# Sus scrofa NUP107 (Nuclear pore complex protein)

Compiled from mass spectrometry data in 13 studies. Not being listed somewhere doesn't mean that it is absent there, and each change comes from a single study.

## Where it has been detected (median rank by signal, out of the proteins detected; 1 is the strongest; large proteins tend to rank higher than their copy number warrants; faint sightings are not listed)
• granulosa cells  #570 of 3700 (2 studies, 250 to 880)
• lung upper lobe  #590 of 2900 (1 study)
• lung lower lobe  #660 of 3200 (1 study)
• endometrium  #1000 of 5100 (1 study)
• liver  #1300 of 5600 (1 study)
• pancreatic ductal organoids  #1800 of 8300 (1 study)
• peripheral blood mononuclear cells  #1100 of 2800 (1 study)
• anterior pituitary cells  #2600 of 6400 (1 study)
• lung  #2900 of 6100 (1 study)
• pancreas  #3000 of 6500 (2 studies, 2200 to 3700)
• pituitary gland  #3500 of 6400 (1 study)
• longissimus dorsi muscle  #3200 of 5100 (1 study)